**Protein content of late endosomes from influenza A virus-infected human A549 lung cells [1-278 of 7235]**

A549 human lung adenocarcinoma cells were infected with influenza A virus strain A/PR/8/34 (H1N1) for 4 hours, and late endosomes were isolated by sucrose density ultracentrifugation. Influenza virus fuses its envelope with the late endosomal membrane at acidic pH to release its genome. Only human proteins were searched for.

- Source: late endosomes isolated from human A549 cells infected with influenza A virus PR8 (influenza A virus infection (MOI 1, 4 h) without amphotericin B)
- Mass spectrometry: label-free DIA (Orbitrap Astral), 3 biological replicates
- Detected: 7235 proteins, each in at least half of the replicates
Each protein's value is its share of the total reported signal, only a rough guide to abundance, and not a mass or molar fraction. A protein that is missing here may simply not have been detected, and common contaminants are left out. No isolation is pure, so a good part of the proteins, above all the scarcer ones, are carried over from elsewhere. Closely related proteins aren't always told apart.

Rank	Gene	Name	Amount (%)
1	GAPD	Peptidyl-cysteine S-nitrosylase GAPDH	4.1
2	CTSD	Cathepsin D	2.9
3	ACTB/ACTG1	Actin, cytoplasmic 1	1.5
4	HEXB	Beta-hexosaminidase subunit beta	1.2
5	SCARB2	Lysosome membrane protein 2	1.2
6	RAB1A	Ras-related protein Rab-1A	1
7	ARL8B	ADP-ribosylation factor-like protein 8B	0.89
8	GNAS	Guanine nucleotide-binding protein G(s) subunit alpha isoforms short	0.86
9	TSPAN3	Tetraspanin-3	0.76
10	FTH1	Ferritin heavy chain	0.71
11	SLC3A2	Amino acid transporter heavy chain SLC3A2	0.7
12	ATP1A1	Sodium/potassium-transporting ATPase subunit alpha-1	0.69
13	TMEM106B	Transmembrane protein 106B	0.69
14	SYNGR2	Synaptogyrin-2	0.68
15	PLD3	5'-3' exonuclease PLD3	0.67
16	ATP6V0D1	V-type proton ATPase subunit d 1	0.67
17	H4C1	Histone H4	0.65
18	KRT18	Keratin, type I cytoskeletal 18	0.59
19	RAB11A	Ras-related protein Rab-11A	0.58
20	RAB7A	Ras-related protein Rab-7a	0.57
21	SCARB1	Scavenger receptor class B member 1	0.56
22	PKM	Pyruvate kinase PKM	0.56
23	LAMP1	Lysosome-associated membrane glycoprotein 1	0.55
24	SYPL1	Synaptophysin-like protein 1	0.53
25	ASAH1	Acid ceramidase	0.51
26	GNB2	Guanine nucleotide-binding protein G(I)/G(S)/G(T) subunit beta-2	0.49
27	STARD3NL	STARD3 N-terminal-like protein	0.48
28	ANXA2	Annexin A2	0.48
29	KRT8	Keratin, type II cytoskeletal 8	0.48
30	RAP1A	Ras-related protein Rap-1A	0.47
31	EPDR1	Mammalian ependymin-related protein 1	0.44
32	ALDOA	Fructose-bisphosphate aldolase A	0.43
33	GBA1	Lysosomal acid glucosylceramidase	0.42
34	HEXA	Beta-hexosaminidase subunit alpha	0.41
35	CTSC	Dipeptidyl peptidase 1	0.4
36	SLC7A5	Large neutral amino acids transporter small subunit 1	0.4
37	RAB6A	Ras-related protein Rab-6A	0.4
38	PLBD2	Putative phospholipase B-like 2	0.38
39	TRAP1	Heat shock protein 75 kDa, mitochondrial	0.38
40	HSPA8	Heat shock cognate 71 kDa protein	0.37
41	GAPDH	Glyceraldehyde-3-phosphate dehydrogenase	0.36
42	GAA	Lysosomal alpha-glucosidase	0.35
43	LAMTOR4	Ragulator complex protein LAMTOR4	0.35
44	TCIRG1	V-type proton ATPase 116 kDa subunit a 3	0.35
45	NPC1	NPC intracellular cholesterol transporter 1	0.35
46	MYOF	Myoferlin	0.34
47	DPP7	Dipeptidyl peptidase 2	0.34
48	SDCBP	Syntenin-1	0.33
49	FTL	Ferritin light chain	0.32
50	PSAP	Prosaposin	0.32
51	ATP6V1B2	V-type proton ATPase subunit B, brain isoform	0.32
52	YA61	Drug-sensitive protein 1	0.32
53	SQSTM1	Sequestosome-1	0.3
54	CFL2	Cofilin-2	0.29
55	STOM	Stomatin	0.29
56	GLB1	Beta-galactosidase	0.29
57	GNS	N-acetylglucosamine-6-sulfatase	0.29
58	UBB/UBC	Polyubiquitin-B	0.28
59	MYADM	Myeloid-associated differentiation marker	0.28
60	HSPA5	Endoplasmic reticulum chaperone BiP	0.28
61	ITGB1	Integrin beta-1	0.28
62	CAV1	Caveolin-1	0.27
63	ITGA3	Integrin alpha-3	0.27
64	SLC25A3	Solute carrier family 25 member 3	0.26
65	CD44	CD44 antigen	0.26
66	CNP	2',3'-cyclic-nucleotide 3'-phosphodiesterase	0.25
67	PRDX1	Peroxiredoxin-1	0.25
68	RTN4	Reticulon-4	0.24
69	CTSA	Lysosomal protective protein	0.24
70	ALDH3B1	Aldehyde dehydrogenase family 3 member B1	0.23
71	STX7	Syntaxin-7	0.23
72	SLC1A5	Neutral amino acid transporter B(0)	0.23
73	RPL12	Large ribosomal subunit protein uL11	0.23
74	H1-3	Histone H1.3	0.22
75	FLOT2	Flotillin-2	0.22
76	NCSTN	Nicastrin	0.22
77	NPTN	Neuroplastin	0.22
78	SPPL2A	Signal peptide peptidase-like 2A	0.21
79	RAB2A	Ras-related protein Rab-2A	0.21
80	ITGA5	Integrin alpha-5	0.21
81	LAMTOR1	Ragulator complex protein LAMTOR1	0.21
82	CTSB	Cathepsin B	0.21
83	CYSTM1	Cysteine-rich and transmembrane domain-containing protein 1	0.21
84	VDAC1	Non-selective voltage-gated ion channel VDAC1	0.2
85	ACTA1	Actin, alpha skeletal muscle	0.2
86	CTNNA1	Catenin alpha-1	0.2
87	ALDH3A1	Aldehyde dehydrogenase, dimeric NADP-preferring	0.2
88	RAB14	Ras-related protein Rab-14	0.2
89	PI4K2A	Phosphatidylinositol 4-kinase type 2-alpha	0.2
90	FLOT1	Flotillin-1	0.2
91	GLA	Alpha-galactosidase A	0.2
92	HSP90AB1	Heat shock protein HSP 90-beta	0.2
93	FLNA	Filamin-A	0.19
94	YWHAZ	14-3-3 protein zeta/delta	0.19
95	SLC49A4	Solute carrier family 49 member 4	0.19
96	SOD1	Superoxide dismutase [Cu-Zn]	0.19
97	TXNRD1	Thioredoxin reductase 1, cytoplasmic	0.19
98	ATP6V1A	V-type proton ATPase catalytic subunit A	0.19
99	TFRC	Transferrin receptor protein 1	0.19
100	HM13	Signal peptide peptidase	0.19
101	JUP	Junction plakoglobin	0.18
102	VAT1	Synaptic vesicle membrane protein VAT-1 homolog	0.18
103	GABARAPL2	Gamma-aminobutyric acid receptor-associated protein-like 2	0.18
104	CANX	Calnexin	0.18
105	PFN1	Profilin-1	0.18
106	EGFR	Epidermal growth factor receptor	0.17
107	MGST2	Microsomal glutathione S-transferase 2	0.17
108	ATP2B1	Plasma membrane calcium-transporting ATPase 1	0.17
109	ACTN4	Alpha-actinin-4	0.17
110	TMX1	Thioredoxin-related transmembrane protein 1	0.17
111	ENO3	Beta-enolase	0.17
112	RAB5C	Ras-related protein Rab-5C	0.17
113	PDIA3	Protein disulfide-isomerase A3	0.17
114	TMEM192	Transmembrane protein 192	0.17
115	MFSD1	Lysosomal dipeptide transporter MFSD1	0.17
116	AKR1B1	Aldo-keto reductase family 1 member B1	0.17
117	RPS8	Small ribosomal subunit protein eS8	0.16
118	SLC12A2	Solute carrier family 12 member 2	0.16
119	EPHX1	Epoxide hydrolase 1	0.16
120	ALDH1A1	Aldehyde dehydrogenase 1A1	0.16
121	CTSZ	Cathepsin Z	0.16
122	ATP6V1G1	V-type proton ATPase subunit G 1	0.16
123	BSG	Basigin	0.16
124	DSP	Desmoplakin	0.16
125	PPIB	Peptidyl-prolyl cis-trans isomerase B	0.15
126	GGH	Gamma-glutamyl hydrolase	0.15
127	G6PD	Glucose-6-phosphate 1-dehydrogenase	0.15
128	PCYOX1	Prenylcysteine oxidase 1	0.15
129	APMAP	Adipocyte plasma membrane-associated protein	0.15
130	TSPAN6	Tetraspanin-6	0.15
131	CPD	Carboxypeptidase D	0.15
132	MYL11	Myosin regulatory light chain 11	0.15
133	GNA13	Guanine nucleotide-binding protein subunit alpha-13	0.15
134	VTI1B	Vesicle transport through interaction with t-SNAREs homolog 1B	0.15
135	ATP6V1E1	V-type proton ATPase subunit E 1	0.15
136	SOD2	Superoxide dismutase [Mn], mitochondrial	0.15
137	PDIA6	Protein disulfide-isomerase A6	0.14
138	ATP6AP1	V-type proton ATPase subunit S1	0.14
139	AGA	N(4)-(beta-N-acetylglucosaminyl)-L-asparaginase	0.14
140	LDHA	L-lactate dehydrogenase A chain	0.14
141	RAB35	Ras-related protein Rab-35	0.14
142	ACP2	Lysosomal acid phosphatase	0.14
143	SLC15A4	Solute carrier family 15 member 4	0.14
144	UGDH	UDP-glucose 6-dehydrogenase	0.14
145	BASP1	Brain acid soluble protein 1	0.14
146	PDIA4	Protein disulfide-isomerase A4	0.14
147	GGT1	Glutathione hydrolase 1 proenzyme	0.14
148	CNTN1	Contactin-1	0.13
149	PRDX3	Thioredoxin-dependent peroxide reductase, mitochondrial	0.13
150	GNB1	Guanine nucleotide-binding protein G(I)/G(S)/G(T) subunit beta-1	0.13
151	ATP6V0A1	V-type proton ATPase 116 kDa subunit a 1	0.13
152	TTYH3	Protein tweety homolog 3	0.13
153	PDCD6IP	Programmed cell death 6-interacting protein	0.13
154	TM9SF4	Transmembrane 9 superfamily member 4	0.12
155	VDAC2	Non-selective voltage-gated ion channel VDAC2	0.12
156	TPI1	Triosephosphate isomerase	0.12
157	EPB41L2	Band 4.1-like protein 2	0.12
158	ALCAM	CD166 antigen	0.12
159	VIM	Vimentin	0.12
160	CEACAM6	Cell adhesion molecule CEACAM6	0.12
161	MYH1	Myosin-1	0.12
162	GNAI2	Guanine nucleotide-binding protein G(i) subunit alpha-2	0.12
163	GPRC5A	Retinoic acid-induced protein 3	0.12
164	HLA-A	HLA class I histocompatibility antigen, A alpha chain	0.12
165	AHNAK	Neuroblast differentiation-associated protein AHNAK	0.12
166	SLC16A3	Monocarboxylate transporter 4	0.12
167	CTNND1	Catenin delta-1	0.12
168	CD63	CD63 antigen	0.11
169	EPHA2	Ephrin type-A receptor 2	0.11
170	PRSS3	Trypsin-3	0.11
171	NME1	Nucleoside diphosphate kinase A	0.11
172	PSMA1	Proteasome subunit alpha type-1	0.11
173	RAB10	Ras-related protein Rab-10	0.11
174	ABCB6	ATP-binding cassette sub-family B member 6	0.11
175	RPL23A	Large ribosomal subunit protein uL23	0.11
176	MYL6	Myosin light polypeptide 6	0.11
177	RAB18	Ras-related protein Rab-18	0.11
178	CAVIN1	Caveolae-associated protein 1	0.11
179	ATP2A2	Sarcoplasmic/endoplasmic reticulum calcium ATPase 2	0.11
180	RAP2C	Ras-related protein Rap-2c	0.11
181	RNF167	E3 ubiquitin-protein ligase RNF167	0.11
182	NAGA	Alpha-N-acetylgalactosaminidase	0.11
183	AKR1B10	Aldo-keto reductase family 1 member B10	0.1
184	RAB15	Ras-related protein Rab-15	0.1
185	LMAN2	Vesicular integral-membrane protein VIP36	0.1
186	CTNNB1	Catenin beta-1	0.1
187	ANXA1	Annexin A1	0.1
188	RPL18	Large ribosomal subunit protein eL18	0.1
189	KRT7	Keratin, type II cytoskeletal 7	0.1
190	RPS25	Small ribosomal subunit protein eS25	0.1
191	SNTB2	Beta-2-syntrophin	0.1
192	CD70	CD70 antigen	0.099
193	HSPE1	10 kDa heat shock protein, mitochondrial	0.099
194	GSR	Glutathione reductase, mitochondrial	0.099
195	LIPA	Lysosomal acid lipase/cholesteryl ester hydrolase	0.099
196	PRCP	Lysosomal Pro-X carboxypeptidase	0.099
197	CYB5B	Cytochrome b5 type B	0.098
198	MAN2B1	Lysosomal alpha-mannosidase	0.098
199	ABCC1	Multidrug resistance-associated protein 1	0.098
200	ENO1	Alpha-enolase	0.097
201	SLC37A3	Sugar phosphate exchanger 3	0.097
202	LNPEP	Leucyl-cystinyl aminopeptidase	0.097
203	SLC6A6	Sodium- and chloride-dependent taurine transporter	0.097
204	MARCKS	Myristoylated alanine-rich C-kinase substrate	0.097
205	SCPEP1	Retinoid-inducible serine carboxypeptidase	0.096
206	PGRMC1	Membrane-associated progesterone receptor component 1	0.096
207	CALR	Calreticulin	0.096
208	CLCN7	H(+)/Cl(-) exchange transporter 7	0.096
209	BCAP31	B-cell receptor-associated protein 31	0.096
210	RPN1	Dolichyl-diphosphooligosaccharide--protein glycosyltransferase subunit 1	0.096
211	PRDX4	Peroxiredoxin-4	0.095
212	IFITM2	Interferon-induced transmembrane protein 2	0.095
213	RAB34	Ras-related protein Rab-34	0.094
214	SLC18B1	MFS-type transporter SLC18B1	0.094
215	TUBA1A	Tubulin alpha-1A chain	0.094
216	RPS6	Small ribosomal subunit protein eS6	0.093
217	SCAMP3	Secretory carrier-associated membrane protein 3	0.093
218	HSP90B1	Endoplasmin	0.093
219	CFL1	Cofilin-1	0.092
220	CREG1	Protein CREG1	0.092
221	CKAP4	Cytoskeleton-associated protein 4	0.091
222	GNA11	Guanine nucleotide-binding protein subunit alpha-11	0.091
223	GANAB	Neutral alpha-glucosidase AB	0.09
224	P4HB	Protein disulfide-isomerase	0.089
225	EEF1A1	Elongation factor 1-alpha 1	0.088
226	EZR	Ezrin	0.088
227	MARK2	Serine/threonine-protein kinase MARK2	0.088
228	MYH8	Myosin-8	0.088
229	STX4	Syntaxin-4	0.087
230	ASPH	Aspartyl/asparaginyl beta-hydroxylase	0.086
231	ATP1B1	Sodium/potassium-transporting ATPase subunit beta-1	0.086
232	NEU1	Sialidase-1	0.086
233	STK11IP	Serine/threonine-protein kinase 11-interacting protein	0.085
234	PGD	6-phosphogluconate dehydrogenase, decarboxylating	0.085
235	ATP1B3	Sodium/potassium-transporting ATPase subunit beta-3	0.085
236	CD151	CD151 antigen	0.083
237	CTSS	Cathepsin S	0.083
238	TXN	Thioredoxin	0.083
239	AP2B1	AP-2 complex subunit beta	0.083
240	MVP	Major vault protein	0.083
241	HSP90AA1	Heat shock protein HSP 90-alpha	0.083
242	ADAM10	Disintegrin and metalloproteinase domain-containing protein 10	0.082
243	SERPINB6	Serpin B6	0.081
244	NPC2	NPC intracellular cholesterol transporter 2	0.081
245	HRAS	GTPase HRas	0.081
246	HGSNAT	Heparan-alpha-glucosaminide N-acetyltransferase	0.08
247	PRKCSH	Glucosidase 2 subunit beta	0.08
248	KRAS	GTPase KRas	0.08
249	RPL13A	Large ribosomal subunit protein uL13	0.079
250	EEF1D	Elongation factor 1-delta	0.079
251	TM7SF3	Transmembrane 7 superfamily member 3	0.077
252	RPS14	Small ribosomal subunit protein uS11	0.077
253	PVR	Poliovirus receptor	0.077
254	ITGA2	Integrin alpha-2	0.076
255	DDOST	Dolichyl-diphosphooligosaccharide--protein glycosyltransferase 48 kDa subunit	0.076
256	PSMA6	Proteasome subunit alpha type-6	0.076
257	CYB5R3	NADH-cytochrome b5 reductase 3	0.075
258	NT5E	5'-nucleotidase	0.075
259	TM9SF2	Transmembrane 9 superfamily member 2	0.075
260	TUBB	Tubulin beta chain	0.074
261	ACSL3	Fatty acid CoA ligase Acsl3	0.074
262	HSPA1A/HSPA1B	Heat shock 70 kDa protein 1A	0.074
263	TERF2IP	Telomeric repeat-binding factor 2-interacting protein 1	0.073
264	CHMP6	Charged multivesicular body protein 6	0.073
265	SPNS1	Protein spinster homolog 1	0.073
266	MSN	Moesin	0.073
267	LDHB	L-lactate dehydrogenase B chain	0.072
268	RPL13	Large ribosomal subunit protein eL13	0.072
269	TPM4	Tropomyosin alpha-4 chain	0.072
270	LGALS3BP	Galectin-3-binding protein	0.071
271	AHCY	Adenosylhomocysteinase	0.071
272	H2AZ1/H2AZ2	Histone H2A.Z	0.071
273	SSR1	Translocon-associated protein subunit alpha	0.069
274	TMEM201	Transmembrane protein 201	0.069
275	RPL22	Large ribosomal subunit protein eL22	0.068
276	HACD3	Very-long-chain (3R)-3-hydroxyacyl-CoA dehydratase 3	0.068
277	MDH1	Malate dehydrogenase, cytoplasmic	0.067
278	CD109	CD109 antigen	0.067

Lysosomal hydrolases and membrane proteins such as cathepsin D, HEXB, SCARB2, LAMP1, GBA1, NPC1 and V-type ATPase subunits are prominent, as expected of late endosomes. GAPDH, actin, keratins and plasma membrane transporters are also abundant, so the fraction carries cytosolic and other membranes.